## ndk, Nucleoside diphosphate kinase in Yersinia pestis [Q8ZCT2]

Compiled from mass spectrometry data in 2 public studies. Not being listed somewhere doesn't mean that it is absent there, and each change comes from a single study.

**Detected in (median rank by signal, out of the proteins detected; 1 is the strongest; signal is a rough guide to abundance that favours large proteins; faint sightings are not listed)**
- flea proventriculus (Yersinia pestis with Xenopsylla cheopis) | #280 of 1300 (1 study)
- cultured cells | #720 of 1600 (1 study)

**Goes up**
- Yersinia pestis KIM10+ grown in LB broth at 37 °C to mid-exponential phase | hdfR deletion vs wild type, grown at 37 °C | 1.7× (n=5)